# Caenorhabditis elegans ife-3 (Eukaryotic translation initiation factor 4E-3)

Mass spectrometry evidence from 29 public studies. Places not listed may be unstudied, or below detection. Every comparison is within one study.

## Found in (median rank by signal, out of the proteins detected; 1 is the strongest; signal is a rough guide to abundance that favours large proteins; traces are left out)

  gravid adult  rank 380 of 3400 (1 study)
  whole organism  rank 770 of 4100 (6 studies, 340 to 960)
  L4 larva  rank 950 of 6000 (1 study)
  whole body  rank 890 of 5100 (7 studies, 360 to 1400)
  whole animal  rank 860 of 4700 (4 studies, 740 to 1200)
  gonad  rank 650 of 2500 (1 study)
  germline  rank 390 of 720 (1 study)
  embryo  rank 660 of 1900 (1 study)
  adult worm  rank 990 of 2100 (1 study)
  whole worm  rank 870 of 1400 (1 study)
  larva  rank 1600 of 3300 (1 study)
  dauer larva  rank 1600 of 3100 (1 study)
  young adult  rank 2500 of 5200 (2 studies, 2100 to 3000)

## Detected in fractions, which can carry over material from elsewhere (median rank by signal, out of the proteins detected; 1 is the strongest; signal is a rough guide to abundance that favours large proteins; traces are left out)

  whole animal, insoluble fraction  rank 990 of 3900 (1 study)
  L4 larva, mitochondria  rank 1400 of 5900 (1 study)

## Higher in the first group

  single whole adult Caenorhabditis elegans worms; adult day 10 vs adult day 1: 1.5-fold (n=10)
  insoluble fraction of lysate from non-synchronized hsp-17 deletion Caenorhabditis elegans heated at 37 °C; added Sip1 vs no added chaperone: 1.9-fold (n=4)
  1-day-old adult Caenorhabditis elegans wild-type worms; cisplatin (300 ug/ml, 6 h) vs untreated: 1.4-fold (n=4)

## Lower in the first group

  insoluble protein aggregates from Caenorhabditis elegans; day 6 vs day 0, wild type: 2.2-fold (n=3)
  whole adult C. elegans worms; daf-2(e1370) vs wild type, both at day 15 of adulthood: 1.9-fold (n=4)

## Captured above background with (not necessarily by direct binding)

  anti-PID-1 immunoprecipitations from nongravid adult Caenorhabditis elegans extracts; PID-1 immunoprecipitation from wild type vs from pid-1 mutant: 5.9-fold (n=4)
  oligo(dT) pull-downs from young adult wild-type Caenorhabditis elegans worms; UV-crosslinked vs non-crosslinked oligo(dT) capture, wild type: 26-fold (n=2)
  oligo(dT) pull-downs from young adult vhl-1(ok161) mutant Caenorhabditis elegans worms; UV-crosslinked vs non-crosslinked oligo(dT) capture, vhl-1(ok161) mutant: 14-fold (n=2)

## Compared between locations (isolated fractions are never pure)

  Caenorhabditis elegans; gonad vs intestine, single-worm tissue: 11-fold higher (n=6)
  Caenorhabditis elegans; gonad vs intestine, tissue pooled from five worms: 6-fold higher (n=4)
  Caenorhabditis elegans; gonad vs intestine: 19-fold higher (n=3)